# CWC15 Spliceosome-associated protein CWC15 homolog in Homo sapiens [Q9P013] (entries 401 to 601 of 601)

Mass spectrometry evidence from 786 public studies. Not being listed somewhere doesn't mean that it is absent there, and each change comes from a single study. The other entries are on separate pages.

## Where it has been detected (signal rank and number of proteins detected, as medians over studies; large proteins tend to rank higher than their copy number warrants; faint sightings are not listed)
* umbilical vein endothelial cells [#3100 of 5900 (3 studies, 3000 to 3400)]
* ovarian tumor [#3500 of 7300 (3 studies, 1900 to 3600)]
* OCI-AML3 cells [#2700 of 4300 (3 studies, 1200 to 2800)]
* choroid plexus organoids [#3200 of 6300 (1 study)]
* glioblastoma cells [#3500 of 7200 (3 studies, 2300 to 5600)]
* ML-2 cells [#3100 of 5800 (1 study)]
* WaGa cells (Homo sapiens with Merkel cell polyomavirus) [#2700 of 4200 (1 study)]
* BJ-5ta cells [#3300 of 6400 (1 study)]
* iPSC-derived microglia [#3300 of 6500 (1 study)]
* WM239A cells [#3500 of 7200 (1 study)]
* JJN-3 cells [#3800 of 8400 (1 study)]
* HFFF-TERT fibroblasts (Homo sapiens with human cytomegalovirus) [#3500 of 7300 (1 study)]
* A431/CCKBR cells [#2500 of 3500 (1 study)]
* liver sinusoidal endothelial cells [#3400 of 6800 (1 study)]
* HPAF-II cells [#2900 of 4900 (1 study)]
* skull [#3000 of 5100 (1 study)]
* pluripotent stem cell-derived neurons [#2700 of 4100 (1 study)]
* keratinocytes [#2700 of 4200 (3 studies, 2400 to 2700)]
* bone marrow stromal stem cells [#2500 of 3700 (1 study)]
* pelvis [#3100 of 5400 (1 study)]
* colon [#2900 of 4800 (3 studies, 2200 to 3000)]
* esophagus [#3300 of 6000 (1 study)]
* GSC456 glioblastoma stem cells [#3500 of 7000 (1 study)]
* MKL-1 cells (Homo sapiens with Merkel cell polyomavirus) [#2600 of 3900 (1 study)]
* melanoma [#3600 of 7300 (3 studies, 1800 to 4500)]
* SK-MEL-28 cells [#3500 of 7000 (2 studies, 1700 to 5400)]
* HFFF2 cells [#3500 of 6700 (1 study)]
* hepatocytes [#2900 of 4800 (2 studies, 2900 to 3000)]
* NCI-H929 cells [#3900 of 8500 (1 study)]
* monocyte-derived mature dendritic cells (Homo sapiens with Human alphaherpesvirus 2) [#2600 of 3800 (1 study)]
* HPNE cells [#3000 of 4900 (1 study)]
* HFF-1 cells [#3600 of 7200 (2 studies, 3000 to 4300)]
* DKFZ-BT66 cells [#3200 of 5700 (1 study)]
* blastocyst [#3300 of 5800 (1 study)]
* retinal pigment epithelium [#3600 of 7100 (1 study)]
* articular chondrocytes [#3700 of 7200 (1 study)]
* HEK293A cells [#2900 of 4400 (1 study)]
* liver [#3600 of 7000 (3 studies, 3500 to 4100)]
* DKFZ-BT40 cells [#3300 of 5600 (1 study)]
* pluripotent stem cells [#3300 of 5600 (1 study)]
* JHOC-5 cells [#3600 of 6900 (2 studies, 3100 to 4100)]
* osteoblasts [#3700 of 7100 (1 study)]
* skin fibroblasts [#3300 of 5700 (3 studies, 2300 to 3800)]
* kidney cortex [#3500 of 6200 (1 study)]
* AC16 cells (Homo sapiens with Severe acute respiratory syndrome coronavirus 2) [#2900 of 4400 (1 study)]
* jejunal enteroids [#3700 of 6700 (1 study)]
* A549-ACE2 cells (Homo sapiens with Severe acute respiratory syndrome-related coronavirus) [#3100 of 4800 (1 study)]
* NCI-H2030 cells [#3400 of 5600 (2 studies, 3400 to 3500)]
* perirhinal cortex [#3200 of 4900 (1 study)]
* endothelial colony forming cells [#4200 of 8300 (1 study)]
* HFF-1 cells (Homo sapiens with Human betaherpesvirus 5) [#3300 of 5100 (1 study)]
* cancer-associated fibroblasts [#3800 of 6700 (2 studies, 3600 to 3900)]
* EA.hy926 cells [#4100 of 7900 (2 studies, 2600 to 5700)]
* kidney tubulointerstitium [#3800 of 6800 (1 study)]
* jejunal mucosa [#3700 of 6400 (1 study)]
* entorhinal cortex [#3300 of 4800 (1 study)]
* A375R cells [#3500 of 5600 (1 study)]
* GAMG cells [#4000 of 7000 (2 studies, 3800 to 4100)]
* LS1034 cells [#4200 of 7900 (1 study)]
* colorectal tumor [#4800 of 10000 (1 study)]
* pancreatic stroma [#3500 of 5300 (1 study)]
* 1BR3-hTERT cells [#4200 of 7400 (1 study)]
* RPMI-8226 cells [#3800 of 6200 (2 studies, 3400 to 4200)]
* IGROV1 cells [#3500 of 5200 (1 study)]
* brain endothelial cells [#4500 of 8500 (1 study)]
* dermal microvascular endothelial cells [#4000 of 6700 (2 studies)]
* Ewing sarcoma xenograft tumors (Homo sapiens with Mus musculus) [#3700 of 5600 (1 study)]
* iPSC-derived astrocytes [#4100 of 6900 (3 studies, 2300 to 4900)]
* bone marrow mesenchymal stromal cells [#3800 of 5800 (1 study)]
* intestinal epithelial cell monolayers [#3700 of 5500 (1 study)]
* MDA-MB-468 cells [#4700 of 8800 (2 studies, 3600 to 5700)]
* kidney endothelial cells [#4600 of 8500 (1 study)]
* CA1 region of hippocampus [#3700 of 5300 (1 study)]
* aortic endothelial cells [#4700 of 8600 (1 study)]
* EGI-1 cells [#3800 of 5800 (1 study)]
* lung endothelial cells [#4800 of 8500 (1 study)]
* LS180 cells [#5400 of 11000 (1 study)]
* U-87 MG cells [#4600 of 7900 (2 studies, 4600 to 4700)]
* TEX cells [#4300 of 6800 (1 study)]
* hepatic stellate cells [#4200 of 6400 (1 study)]
* KM12SM cells [#4300 of 6700 (1 study)]
* A673 cells [#4200 of 6300 (1 study)]
* liver endothelial cells [#4900 of 8400 (1 study)]
* intestinal organoid monolayers (Homo sapiens with microbial community) [#4200 of 6300 (1 study)]
* brain [#4200 of 6300 (1 study)]
* cardiac endothelial cells [#4900 of 8400 (1 study)]
* cardiac organoids [#4400 of 6600 (1 study)]
* liver metastasis [#4500 of 7000 (1 study)]
* blood outgrowth endothelial cells [#5000 of 8300 (1 study)]
* prostate cancer organoids [#4600 of 7100 (1 study)]
* colon goblet cells [#4500 of 6800 (1 study)]
* cervical squamous cell carcinoma cells [#4400 of 6300 (1 study)]
* iPSC-derived cardiac cells [#4600 of 6800 (1 study)]
* A549-hACE2 cells (Homo sapiens with Severe acute respiratory syndrome coronavirus 2) [#4600 of 6700 (1 study)]
* KM12C cells [#4700 of 6800 (1 study)]
* iPSC-derived macrophages [#5900 of 9100 (1 study)]
* 1321N1 cells [#7400 of 11000 (1 study)]

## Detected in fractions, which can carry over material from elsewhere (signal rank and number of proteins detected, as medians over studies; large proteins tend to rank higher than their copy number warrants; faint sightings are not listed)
* HEK293F cells, nucleus [#400 of 5100 (1 study)]
* coronary artery endothelial cells, nucleus [#290 of 1200 (1 study)]
* IMR-90 cells, insoluble fraction [#740 of 7300 (1 study)]
* HEK293 cells, nucleoplasm [#540 of 3700 (2 studies, 420 to 670)]
* MDA-MB-231 cells, nucleus [#680 of 4600 (1 study)]
* SU-DHL-5 cells, chromatin [#610 of 3400 (1 study)]
* U2OS cells, chromatin [#750 of 4400 (2 studies, 730 to 780)]
* HEK293 cells, Sarkosyl-soluble fraction [#820 of 3300 (1 study)]
* colorectal cancer cell lines, culture medium [#980 of 4100 (1 study)]
* foreskin fibroblasts, nucleus [#1100 of 4500 (1 study)]
* KBM-7 cells, chromatin [#950 of 3200 (1 study)]
* MDA-MB-231 cells, membranes [#1200 of 4300 (1 study)]
* pancreatic cancer cell lines, culture medium [#1200 of 4100 (1 study)]
* IMR-90 cells, soluble fraction [#1600 of 7100 (1 study)]
* fibroblasts, nucleus (Homo sapiens with Murine respirovirus) [#1700 of 6600 (1 study)]
* naive pluripotent stem cells, chromatin [#1600 of 5600 (1 study)]
* fibroblasts, nucleus [#1900 of 6600 (1 study)]

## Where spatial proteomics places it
* nucleus [NCI-H1568 cells, NCI-H1975 cells, NCI-H2009 cells, Flp-In 293 cells, HEK293 cells, iNeurons]
* nucleosol [HCC827 cells, MCF7 cells, NCI-H322 cells]

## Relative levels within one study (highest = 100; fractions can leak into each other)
* haematopoietic and lymphoid cancer cell lines 100, bone cancer cell lines 65, upper aerodigestive tract cancer cell lines 57, prostate cancer cell lines 53, down to thyroid cancer cells 21
* KG-1a cells 100, NB4 cells 87, SD-1 cells 87, HEL92.1.7 cells 87, down to HL-60 cells 42
* Jurkat cells 100, K562 cells 88, NCI-H1975 cells 87, BLM cells 77, down to SK-MEL-2 cells 44
* colorectal cancer cell lines culture medium 100, pancreatic cancer cell lines culture medium 85, lung cancer cell lines culture medium 80, cancer-associated fibroblasts culture medium 51
* Panc 10.05 cells 100, SW1990 cells 77, MIA PaCa-2 cells 66, AsPC-1 cells 62, down to HPAC cells 55

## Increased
* NS1 G184R vs NS1 G184 virus (dsRNA-binding mutant, F103/M106 background) [human A549 cells]: 1.5x (n=6)
* interferon alpha (500 U/mL, 16 h) vs untreated, in eGFP-expressing cells [human A549 cells with doxycycline-induced expression of a V5-tagged protein]: quantified only in eGFP IFN (n=3)
* SARS-CoV-2 infection vs mock [primary human brain astrocytes cultured from healthy cortical tissue]: 1.4x (n=3)
* HIV-1 and SARS-CoV-2 co-infection vs mock [primary human brain astrocytes cultured from healthy cortical tissue]: 1.3x (n=3)
* day 25 vs day 0 of differentiation [human cerebral organoids derived from stem cells]: 1.6x (n=4)
* neoplastic parenchyma vs histologically healthy acinar parenchyma [microdissected parenchymal regions of pancreas from pancreatic ductal adenocarcinoma patients]: 4.2x (n=9)
* 5 µM FRB44 vs untreated [patient-derived GNS166 glioma stem cells cultured as adherent neural stem cell cultures]: 1.7x (n=4)
* cPDS vs untreated [human HEK293T cells]: 1.9x (n=5)
* iPSC 201B7 vs parental dermal fibroblasts [human induced pluripotent stem cells 201B7 vs human dermal fibroblasts HDF1388 in culture]: 2.2x (n=3)
* day 5 vs day 0 of doxycycline-induced NGN3 differentiation [human NGN3-inducible iPSC-derived neurons (NGN3m line) differentiated in culture]: quantified only in Day 5 (n=3)
* day 7 of differentiation vs day 0 iPSCs [human Ff-I01 iPSCs differentiated into hepatocyte-like cells in 2D culture]: 1.6x (n=3)
* day 17 of differentiation vs day 0 iPSCs [human Ff-I01 iPSCs differentiated into hepatocyte-like cells in 2D culture]: 1.5x (n=2)
* METTL1 knockout vs control [human prostate cancer cell line clones edited with CRISPR-Cas9]: 5x (n=8)
* FB23-2 (8 µM, 24 h) vs DMSO [patient-derived SU-DIPGXIII diffuse midline glioma cells]: 1.6x (n=3)

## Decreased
* prototypic OROV BeAn infection vs mock [brain organoids derived from human induced pluripotent stem cells]: 1.8x (n=3)
* novel reassortant OROV infection vs mock [brain organoids derived from human induced pluripotent stem cells]: 1.9x (n=3)
* day 120 vs day 0 of differentiation [human cerebral organoids derived from stem cells]: 1.4x (n=4)
* doxycycline-induced EWSR1-ERG knockdown vs untreated [human CHLA-25 Ewing sarcoma cells with doxycycline-inducible EWSR1-ERG shRNA]: 2x (n=3)
* doxycycline-induced EWSR1-FLI1 knockdown vs untreated [human EW-7 Ewing sarcoma cells with doxycycline-inducible EWSR1-FLI1 shRNA]: 2x (n=3)
* MG132 vs DMSO in complete medium [human HEK293T cells]: 1.6x (n=4)
* MG132 vs DMSO in cysteine-free medium [human HEK293T cells]: 1.8x (n=4)
* replicative senescent vs proliferative, both ATP-supplemented [NP-40-soluble fraction of human IMR90 lung fibroblasts]: 1.8x (n=4)
* day 40 neurons vs undifferentiated iPSCs [human iPSC-derived NGN2-induced glial-free excitatory neurons (igNeurons) differentiated from iPSCs]: 4.7x (n=3)
* day 7 of neuronal induction vs undifferentiated iPSCs [human iPSC-derived cells carrying doxycycline-inducible NGN2, cultured feeder-free]: 1.9x (n=3)
* day 14 of neuronal induction vs undifferentiated iPSCs [human iPSC-derived cells carrying doxycycline-inducible NGN2, cultured feeder-free]: 2.5x (n=3)
* day 60 vs day 5 of maturation, wild type [human iPSC-derived cardiomyocytes]: 2.6x (n=3)
* day 10 of neuronal differentiation vs undifferentiated iPSCs [human KOLF2.1J iPSCs differentiated into neurons in culture]: 1.5x (n=5)
* day 14 of neuronal differentiation vs undifferentiated iPSCs [human KOLF2.1J iPSCs differentiated into neurons in culture]: 2x (n=5)
* day 21 of neuronal differentiation vs undifferentiated iPSCs [human KOLF2.1J iPSCs differentiated into neurons in culture]: 2x (n=5)
* day 28 of neuronal differentiation vs undifferentiated iPSCs [human KOLF2.1J iPSCs differentiated into neurons in culture]: 2.5x (n=5)
* HSV-1 (MOI 0.1, 5 days) vs mock infection [human iPSC-derived (KOLF2.1J) neurons differentiated for 21 days]: quantified only in mock 5 d (n=3)
* HSV-1 (MOI 1, 5 days) vs mock infection [human iPSC-derived (KOLF2.1J) neurons differentiated for 21 days]: quantified only in mock 5 d (n=3)
* LNCaP prostate cancer cells vs benign RWPE-1 cells, both in MEM [human LNCaP prostate cancer cells vs human RWPE-1 benign prostate epithelial cells]: 1.6x (n=3)
* lung adenocarcinoma vs matched adjacent normal lung [surgically resected lung tissue from lung adenocarcinoma patients]: 8x (n=22)
* M1 macrophages vs monocytes [monocyte-derived myeloid cells from healthy human blood donors vs monocytes from healthy human blood donors]: 2.7x (n=3)
* palbociclib (7 days) vs DMSO, in serum-containing medium [human MDA-MB-231 breast cancer cells]: 2.3x (n=2)
* palbociclib (7 days) vs DMSO, serum-free medium for the last 24 h [human MDA-MB-231 breast cancer cells]: 1.8x (n=3)
* CPYPP (10 µM, 24 h) vs untreated [human MDA-MB-435 cells]: 1.6x (n=2)
* 100 nM crenolanib vs DMSO control [human MOLM-14 acute myeloid leukemia cells]: 1.6x (n=3)
* wheldone (1 µM, 24 h) vs DMSO [human OVCAR3 ovarian cancer cells]: 1.6x (n=3)
* PC3 prostate cancer cells vs benign RWPE-1 cells, both in MEM [human PC3 prostate cancer cells vs human RWPE-1 benign prostate epithelial cells]: 1.5x (n=3)
* day 8 vs day 0 of neuronal induction, 2D culture [human ReNcell neural stem cells differentiated into neurons]: 1.5x (n=2)
* day 18 vs day 0 of neuronal induction, 2D culture [human ReNcell neural stem cells differentiated into neurons]: 2x (n=2)
* day 3 vs day 0 of neuronal induction, 3D culture [human ReNcell neural stem cells differentiated into neurons]: 1.3x (n=2)
* day 8 vs day 0 of neuronal induction, 3D culture [human ReNcell neural stem cells differentiated into neurons]: 2x (n=2)
* day 18 vs day 0 of neuronal induction, 3D culture [human ReNcell neural stem cells differentiated into neurons]: 3.2x (n=2)
* 2 days after wounding vs 1 day after wounding [full-thickness skin biopsies from leg wounds of healthy older adults]: 1.9x (n=14)
* 7 days after wounding vs 1 day after wounding [full-thickness skin biopsies from leg wounds of healthy older adults]: 1.5x (n=14)
* day 60 vs day 40 [intact dorsal forebrain-enriched telencephalic organoids grown from human H9 embryonic stem cells]: 1.3x (n=3)
* Semliki Forest virus infection vs mock [human THP-1 cells]: 2.2x (n=4)
* DON vs untreated [human U1 promonocytic cells latently infected with HIV-1]: 1.3x (n=3)
* DON vs untreated [human U937 promonocytic cells]: 1.5x (n=3)
* DON plus prostratin vs untreated [human U937 promonocytic cells]: 1.6x (n=3)
* aging vs control [human WI-38 fibroblast cells]: 3x

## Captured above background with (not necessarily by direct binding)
* FLAG-AK2 pull-down vs empty vector pull-down, both SDA crosslinked in cells [anti-FLAG pull-downs from human 293 cells transfected with FLAG-AK2 vs anti-FLAG pull-downs from human 293 cells transfected with empty vector]: 17x (n=3)
* wild-type TRIM25 vs no TRIM25 (knockout), mock-infected [TRIM25 co-immunoprecipitations from TRIM25-knockout human 293T cells with doxycycline-inducible TRIM25]: 30x (n=3)
* RP11-433J24.5 microprotein pull-down vs FLAG control [anti-FLAG pull-downs from human cells expressing FLAG-tagged constructs]: quantified only in RP11-433J24.5 bait (n=3)
* 1 µM EdU vs no EdU [EdU-labelled chromatin pull-downs from human cultured cells]: quantified only in 1 µM EdU (n=3)
* BirA*-ARGLU1 pull-down vs BirA* alone, both vehicle-treated [BioID streptavidin pull-downs of BirA*-ARGLU1 from human Flp-In T-REx 293 cells vs streptavidin pull-downs of BirA* control from human Flp-In T-REx 293 cells]: 140x (n=2)
* full-length RNPS1-UltraID vs NLS-UltraID control [streptavidin pull-downs of biotinylated proteins from human HEK293 Flp-In T-REx cells expressing Myc-UltraID constructs]: quantified only in RNPS1 full-length (n=4)
* tLT330-BirA*Flag pull-down vs BirA*Flag alone [streptavidin pull-downs from human HEK293 cells]: 5.2x (n=3)
* organic solvent extraction followed by Ti4+-IMAC capture vs total cell lysate [human 293T cells]: quantified only in Ti4+-IMAC capture (n=3)
* organic solvent extraction of cross-linked nucleic acid-protein complexes vs total cell lysate [human 293T cells]: quantified only in Organic solvent (n=3)
* EGFP-RBM10 pull-down vs EGFP alone, both untreated [anti-GFP pull-downs from human HEK293T cells expressing EGFP-RBM10 vs anti-GFP pull-downs from human HEK293T cells expressing EGFP]: quantified only in RBM10 untreated (n=3)

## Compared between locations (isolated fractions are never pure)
* CAF secretome vs colorectal cancer cell secretome [Homo sapiens culture medium]: 2x lower (n=9)
* nucleus vs cytosol, resting cells [Homo sapiens CD4+ T cells]: 6.8x higher (n=3)
* nucleus vs cytoplasm in mock-infected cells [Homo sapiens cultured cells]: 34x higher (n=4)
* foreskin fibroblasts vs H9 embryonic stem cells [Homo sapiens]: 1.6x lower (n=3)
* foreskin fibroblasts vs HS980 embryonic stem cells [Homo sapiens]: 1.6x lower (n=3)
* nuclear vs cytoplasmic fraction, mock-infected [Homo sapiens foreskin fibroblasts]: 4.1x higher (n=3)
* nuclear fraction vs cytoplasmic fraction [Homo sapiens HEK293F cells]: 10x higher (n=4)
* microsomes vs cell lysate [human HEK293T cells expressing cleavable epitope-tagged SEC61b]: 2.2x higher (n=3)
* KURAMOCHI vs OVSAHO cells [Homo sapiens]: 1.7x lower (n=6)
* nucleus vs cytosol [human neural stem cells]: 1.7x higher (n=4)
* SCC-25 cells vs HSC-6 cells [Homo sapiens]: 2.2x lower (n=3)

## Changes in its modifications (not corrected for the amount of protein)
* S37 phosphorylation (Q9P013): vvDD-IL2 vaccinia virus infection vs mock [human PANC-1 pancreatic carcinoma cells]: 1.6x lower (n=4)
* T47 phosphorylation (Q9P013): 30 min anti-IgM stimulation vs unstimulated, both with DMSO solvent [human BL-2 Burkitt lymphoma cells]: 1.9x lower (n=2)
* T47 phosphorylation (Q9P013): USP7 inhibitor (4 h) vs untreated [human retinal pigment epithelial cells]: 2x higher (n=2)
* T47 phosphorylation (Q9P013): okadaic acid vs untreated [human retinal pigment epithelial cells]: 1.9x higher (n=3)
* Y30 phosphorylation (Q9P013): 10% serum (10 min) vs untreated [human BT-474 cells]: 2.5x lower (n=4)